## ZEAMMB73_Zm00001d029848 Branched-chain-amino-acid aminotransferase in Zea mays

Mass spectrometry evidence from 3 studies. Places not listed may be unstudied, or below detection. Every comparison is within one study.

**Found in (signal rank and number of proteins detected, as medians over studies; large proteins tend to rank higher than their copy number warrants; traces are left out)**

  leaf — no. 1100 of 1700 (1 study)
  root — no. 2100 of 3700 (2 studies, 1400 to 2900)

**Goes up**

  water stress vs well-watered, in leaves of drought-sensitive popcorn inbred line L61 (Zea mays var. everta): 1.8× (n=3)